## Stem 28 kDa glycoprotein (GLYMA_07G014500) in Glycine max

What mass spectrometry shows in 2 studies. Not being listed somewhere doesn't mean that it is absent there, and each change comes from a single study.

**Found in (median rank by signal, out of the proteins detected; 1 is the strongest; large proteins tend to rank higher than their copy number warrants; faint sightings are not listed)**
  root | rank 11 of 5500 (1 study)
  radicle | rank 650 of 3100 (1 study)

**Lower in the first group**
  radicles of germinating soybean seeds | 50 mM CaCl2 vs water | 11x (n=3)